== PA 34:3 ==

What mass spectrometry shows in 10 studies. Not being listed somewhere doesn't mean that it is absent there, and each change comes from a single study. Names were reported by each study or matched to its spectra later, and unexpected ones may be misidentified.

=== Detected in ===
- liver (Mus musculus) | 3 studies
- leaf (Arabidopsis thaliana) | 1 study
- root (Arabidopsis thaliana) | 1 study
- blood serum (Homo sapiens) | 1 study
- hepatocytes (Homo sapiens) | 1 study
- CH12 cells (Mus musculus) | 1 study
- blood serum (Mus musculus) | 1 study
- Neuro2A cells (Mus musculus) | 1 study
- heart (Mus musculus) | 1 study